**PDI (Protein disulfide-isomerase) in Triticum aestivum**

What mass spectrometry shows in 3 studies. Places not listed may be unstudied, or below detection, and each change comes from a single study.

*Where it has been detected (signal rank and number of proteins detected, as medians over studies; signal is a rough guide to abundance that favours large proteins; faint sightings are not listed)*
sourdough (microbial community with Triticum aestivum) [rank 68 of 2500 (1 study)]
wheat flour [rank 83 of 1900 (1 study)]
leaf [rank 1700 of 4100 (1 study)]

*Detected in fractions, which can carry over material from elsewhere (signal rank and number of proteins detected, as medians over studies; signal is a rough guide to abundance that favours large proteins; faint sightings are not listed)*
grain flour, albumin/globulin extract [rank 110 of 430 (1 study)]